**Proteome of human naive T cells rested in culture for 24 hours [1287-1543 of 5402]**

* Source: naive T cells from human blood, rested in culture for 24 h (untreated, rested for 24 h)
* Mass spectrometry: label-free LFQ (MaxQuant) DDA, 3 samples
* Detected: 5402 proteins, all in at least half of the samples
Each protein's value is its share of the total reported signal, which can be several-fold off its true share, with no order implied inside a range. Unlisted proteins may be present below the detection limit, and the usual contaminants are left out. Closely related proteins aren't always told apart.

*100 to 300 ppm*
* AK3, GTP:AMP phosphotransferase AK3, mitochondrial
* BRIX1, Ribosome biogenesis protein BRX1 homolog
* ELOC, Elongin-C
* ENOPH1, Enolase-phosphatase E1
* FDPS, Farnesyl pyrophosphate synthase
* MGST3, Glutathione S-transferase 3, mitochondrial
* NDUFB9, NADH dehydrogenase [ubiquinone] 1 beta subcomplex subunit 9
* NOP2, 28S rRNA (cytosine(4447)-C(5))-methyltransferase
* NUP160, Nuclear pore complex protein Nup160
* PKN1, Serine/threonine-protein kinase N1
* PTPN7, Tyrosine-protein phosphatase non-receptor type 7
* RAB10, Ras-related protein Rab-10
* SLC25A1, Tricarboxylate transport protein, mitochondrial
* SLTM, SAFB-like transcription modulator
* SNX6, Sorting nexin-6
* STMN1, Stathmin
* TBCB, Tubulin-folding cofactor B
* THEMIS, Protein THEMIS
* UBXN1, UBX domain-containing protein 1
* UQCRB, Cytochrome b-c1 complex subunit 7

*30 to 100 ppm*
* ABI1, Abl interactor 1
* ACOT2, Acyl-coenzyme A thioesterase 2, mitochondrial
* ACSF3, Malonate--CoA ligase ACSF3, mitochondrial
* ADSS2, Adenylosuccinate synthetase isozyme 2
* AFG3L2, Mitochondrial inner membrane m-AAA protease component AFG3L2
* AGO1, Protein argonaute-1
* AHCYL1, S-adenosylhomocysteine hydrolase-like protein 1
* AIMP2, Aminoacyl tRNA synthase complex-interacting multifunctional protein 2
* AKAP13, A-kinase anchor protein 13
* ALDH18A1, Delta-1-pyrroline-5-carboxylate synthase
* ALDH5A1, Succinate-semialdehyde dehydrogenase, mitochondrial
* AMPD2, AMP deaminase 2
* ANKFY1, Rabankyrin-5
* AP1G1, AP-1 complex subunit gamma-1
* AP1M1, AP-1 complex subunit mu-1
* AP3B1, AP-3 complex subunit beta-1
* AP3D1, AP-3 complex subunit delta-1
* ARF6, ADP-ribosylation factor 6
* ARHGAP15, Rho GTPase-activating protein 15
* ARHGAP17, Rho GTPase-activating protein 17
* ARHGAP9, Rho GTPase activating protein 9
* ARHGEF7, Rho guanine nucleotide exchange factor 7
* ARPC5L, Actin-related protein 2/3 complex subunit 5-like protein
* ARRB2, Beta-arrestin-2
* BCAS2, Pre-mRNA-splicing factor SPF27
* BCCIP, BRCA2 and CDKN1A-interacting protein
* BLMH, Bleomycin hydrolase
* BLVRB, Flavin reductase (NADPH)
* BRD4, Bromodomain-containing protein 4
* BZW1, eIF5-mimic protein 2
* C19orf53, Leydig cell tumor 10 kDa protein homolog
* CAMK2D, Calcium/calmodulin-dependent protein kinase type II subunit delta
* CAPG, Macrophage-capping protein
* CBFB, Core-binding factor subunit beta
* CBX1, Chromobox protein homolog 1
* CD48, CD48 antigen
* CDK5RAP3, CDK5 regulatory subunit-associated protein 3
* CEP135, Centrosomal protein of 135 kDa
* CHERP, Calcium homeostasis endoplasmic reticulum protein
* CKAP5, Cytoskeleton-associated protein 5
* CLTB, Clathrin light chain B
* COMT, Catechol O-methyltransferase
* COPS3, COP9 signalosome complex subunit 3
* COPS6, COP9 signalosome complex subunit 6
* COX6C, Cytochrome c oxidase subunit 6C
* CP, Ceruloplasmin
* CPSF1, Cleavage and polyadenylation specificity factor subunit 1
* CPSF2, Cleavage and polyadenylation specificity factor subunit 2
* CRYL1, Lambda-crystallin homolog
* CSDE1, Cold shock domain-containing protein E1
* CSRP1, Cysteine and glycine-rich protein 1
* CSTF2T, Cleavage stimulation factor subunit 2 tau variant
* CTNNBL1, Beta-catenin-like protein 1
* CUL2, Cullin-2
* CWF19L1, CWF19-like protein 1
* CYB5R1, NADH-cytochrome b5 reductase 1
* CYLD, Ubiquitin carboxyl-terminal hydrolase CYLD
* DARS2, Aspartate--tRNA ligase, mitochondrial
* DBR1, Lariat debranching enzyme
* DDI2, Protein DDI1 homolog 2
* DDX60, Probable ATP-dependent RNA helicase DDX60
* DFFA, DNA fragmentation factor subunit alpha
* DIMT1, Dimethyladenosine transferase
* DIS3, Exosome complex exonuclease RRP44
* DNM1L, Dynamin-1-like protein
* DNPH1, 5-hydroxymethyl-dUMP N-hydrolase
* DPYD, Dihydropyrimidine dehydrogenase [NADP(+)]
* DR1, Protein Dr1
* DRAP1, Dr1-associated corepressor
* DRG1, Developmentally-regulated GTP-binding protein 1
* EIF4E, Eukaryotic translation initiation factor 4E
* EIF4G2, Eukaryotic translation initiation factor 4 gamma 2
* ELF1, ETS-related transcription factor Elf-1
* EMG1, Ribosomal RNA small subunit methyltransferase NEP1
* ENSA, Alpha-endosulfine
* ETF1, Eukaryotic peptide chain release factor subunit 1
* ETS1, Protein C-ets-1
* EXOSC10, Exosome complex component 10
* FAM120A, Constitutive coactivator of PPAR-gamma-like protein 1
* FBLL1, RNA 2'-O-methyltransferase FBLL1
* FEN1, Flap endonuclease 1
* FHL1, Four and a half LIM domains protein 1
* FIP1L1, Pre-mRNA 3'-end-processing factor FIP1
* FOXK1, Forkhead box protein K1
* FRYL, Protein furry homolog-like
* FTO, Alpha-ketoglutarate-dependent dioxygenase FTO
* FXN, Frataxin, mitochondrial
* GALM, Galactose mutarotase
* GCDH, Glutaryl-CoA dehydrogenase, mitochondrial
* GET3, ATPase GET3
* GFPT1, Glutamine--fructose-6-phosphate aminotransferase [isomerizing] 1
* GIT2, ARF GTPase-activating protein GIT2
* GMPPB, Mannose-1-phosphate guanylyltransferase catalytic subunit beta
* GMPR2, GMP reductase 2
* GNAI3, Guanine nucleotide-binding protein G(i) subunit alpha-3
* GNL1, Guanine nucleotide-binding protein-like 1
* GOT1, Aspartate aminotransferase, cytoplasmic
* GPS1, COP9 signalosome complex subunit 1
* GRAP, GRB2-related adapter protein
* GRK6, G protein-coupled receptor kinase 6
* GSS, Glutathione synthetase
* GTF2B, Transcription initiation factor IIB
* H1-4, Histone H1.4
* H2AC21, Histone H2A type 2-B
* HDDC3, Guanosine-3',5'-bis(diphosphate) 3'-pyrophosphohydrolase MESH1
* HDGFL2, Hepatoma-derived growth factor-related protein 2
* HEATR1, HEAT repeat-containing protein 1
* HEBP2, Heme-binding protein 2
* HINT2, Adenosine 5'-monophosphoramidase HINT2
* HMGN1, Non-histone chromosomal protein HMG-14
* HPX, Hemopexin
* HYOU1, Hypoxia up-regulated protein 1
* IAH1, Isoamyl acetate-hydrolyzing esterase 1 homolog
* IDH3B, Isocitrate dehydrogenase [NAD] subunit beta, mitochondrial
* ISG20, Interferon-stimulated gene 20 kDa protein
* IVD, Isovaleryl-CoA dehydrogenase, mitochondrial
* KIF5B, Kinesin-1 heavy chain
* LARP1, La-related protein 1
* LMF1, Lipase maturation factor
* LNPEP, Leucyl-cystinyl aminopeptidase
* LPA, Apolipoprotein(a)
* LSM4, U6 snRNA-associated Sm-like protein LSm4
* LUC7L3, Luc7-like protein 3
* MAPRE2, Microtubule-associated protein RP/EB family member 2
* MCCC2, Methylcrotonoyl-CoA carboxylase beta chain, mitochondrial
* MCTS1, Malignant T-cell-amplified sequence 1
* MOB1A/MOB1B, MOB kinase activator 1A
* MRE11, Double-strand break repair protein MRE11
* MRTO4, mRNA turnover protein 4 homolog
* MTCH2, Mitochondrial carrier homolog 2
* MTDH, Protein LYRIC
* MYCBP2, E3 ubiquitin-protein ligase MYCBP2
* NAA10, N-alpha-acetyltransferase 10
* NANS, N-acetylneuraminate-9-phosphate synthase
* NAPRT, Nicotinate phosphoribosyltransferase
* NDUFA8, NADH dehydrogenase [ubiquinone] 1 alpha subcomplex subunit 8
* NDUFB10, NADH dehydrogenase [ubiquinone] 1 beta subcomplex subunit 10
* NECAP2, Adaptin ear-binding coat-associated protein 2
* NFATC2, Nuclear factor of activated T-cells, cytoplasmic 2
* NHP2, H/ACA ribonucleoprotein complex subunit 2
* NIT1, Deaminated glutathione amidase
* NOP10, H/ACA ribonucleoprotein complex subunit 3
* NTPCR, Cancer-related nucleoside-triphosphatase
* NUP62, Nuclear pore glycoprotein p62
* OSBP, Oxysterol-binding protein 1
* OSBPL8, Oxysterol-binding protein-related protein 8
* PACSIN2, Protein kinase C and casein kinase substrate in neurons protein 2
* PANK4, 4'-phosphopantetheine phosphatase
* PAPOLA, Poly(A) polymerase alpha
* PBDC1, Protein PBDC1
* PBRM1, Protein polybromo-1
* PDAP1, 28 kDa heat- and acid-stable phosphoprotein
* PDLIM2, PDZ and LIM domain protein 2
* PDP1, [Pyruvate dehydrogenase [acetyl-transferring]]-phosphatase 1, mitochondrial
* PDPR, Pyruvate dehydrogenase phosphatase regulatory subunit, mitochondrial
* PITHD1, PITH domain-containing protein 1
* PITPNA, Phosphatidylinositol transfer protein alpha isoform
* PITPNB, Phosphatidylinositol transfer protein beta isoform
* PITRM1, Presequence protease, mitochondrial
* PLXNA1, Plexin-A1
* PNPT1, Polyribonucleotide nucleotidyltransferase 1, mitochondrial
* POLDIP3, Polymerase delta-interacting protein 3
* PPAT, Amidophosphoribosyltransferase
* PPIL3, Peptidyl-prolyl cis-trans isomerase-like 3
* PPM1G, Protein phosphatase 1G
* PPP1R18, Phostensin
* PPP1R8, Nuclear inhibitor of protein phosphatase 1
* PPP5C, Serine/threonine-protein phosphatase 5
* PRKCH, Protein kinase C eta type
* PRKD2, Serine/threonine-protein kinase D2
* PRKRA, Interferon-inducible double-stranded RNA-dependent protein kinase activator A
* PRPS2, Ribose-phosphate pyrophosphokinase 2
* PSAP, Prosaposin
* PSMD14, 26S proteasome non-ATPase regulatory subunit 14
* PSMD9, 26S proteasome non-ATPase regulatory subunit 9
* QARS1, Glutamine--tRNA ligase
* RAB2A, Ras-related protein Rab-2A
* RAC1/RAC3, Ras-related C3 botulinum toxin substrate 1
* RAD23A, UV excision repair protein RAD23 homolog A
* RAE1, mRNA export factor RAE1
* RAP1GDS1, Rap1 GTPase-GDP dissociation stimulator 1
* RASA2, Ras GTPase-activating protein 2
* RBM17, Splicing factor 45
* RBM22, Pre-mRNA-splicing factor RBM22
* RTCA, RNA 3'-terminal phosphate cyclase
* RTTN, Rotatin
* SAMD9, Sterile alpha motif domain-containing protein 9
* SBF1, Myotubularin-related protein 5
* SCLY, Selenocysteine lyase
* SEC23A, Protein transport protein Sec23A
* SEH1L, Nucleoporin SEH1
* SELL, L-selectin
* SF3B4, Splicing factor 3B subunit 4
* SF3B6, Splicing factor 3B subunit 6
* SH3GLB2, Endophilin-B2
* SHMT2, Serine hydroxymethyltransferase, mitochondrial
* SKIC3, Superkiller complex protein 3
* SLC25A24, Mitochondrial adenyl nucleotide antiporter SLC25A24
* SMARCE1, SWI/SNF-related matrix-associated actin-dependent regulator of chromatin subfamily E member 1
* SNRPC, U1 small nuclear ribonucleoprotein C
* SRM, Spermidine synthase
* SRP54, Signal recognition particle subunit SRP54
* SRSF5, Serine/arginine-rich splicing factor 5
* STAT5A, Signal transducer and activator of transcription 5A
* STK24, Serine/threonine-protein kinase 24
* SUGT1, Protein SGT1 homolog
* SYMPK, Symplekin
* TBC1D15, TBC1 domain family member 15
* TECR, Very-long-chain enoyl-CoA reductase
* TMED10, Transmembrane emp24 domain-containing protein 10
* TMEM43, Transmembrane protein 43
* TMX1, Thioredoxin-related transmembrane protein 1
* TOMM70, Mitochondrial import receptor subunit TOM70
* TRADD, Tumor necrosis factor receptor type 1-associated DEATH domain protein
* TRBC2, T cell receptor beta constant 2
* TRIM21, E3 ubiquitin-protein ligase TRIM21
* TRIM25, E3 ubiquitin/ISG15 ligase TRIM25
* TUBA1A, Tubulin alpha-1A chain
* TXNDC12, Thioredoxin domain-containing protein 12
* TXNDC17, Thioredoxin domain-containing protein 17
* TXNL1, Thioredoxin-like protein 1
* UBA3, NEDD8-activating enzyme E1 catalytic subunit
* UCHL5, Ubiquitin carboxyl-terminal hydrolase isozyme L5
* UFC1, Ubiquitin-fold modifier-conjugating enzyme 1
* UMPS, Uridine 5'-monophosphate synthase
* UQCRFS1/UQCRFS1P1, Cytochrome b-c1 complex subunit Rieske, mitochondrial
* VAPA, Vesicle-associated membrane protein-associated protein A
* VAT1, Synaptic vesicle membrane protein VAT-1 homolog
* VPS26A, Vacuolar protein sorting-associated protein 26A
* VPS4A, Vacuolar protein sorting-associated protein 4A
* VTA1, Vacuolar protein sorting-associated protein VTA1 homolog
* WBP11, WW domain-binding protein 11
* WDR37, WD repeat-containing protein 37
* WDR44, WD repeat-containing protein 44
* XPC, DNA repair protein complementing XP-C cells
* YLPM1, YLP motif-containing protein 1
* ZRANB2, Zinc finger Ran-binding domain-containing protein 2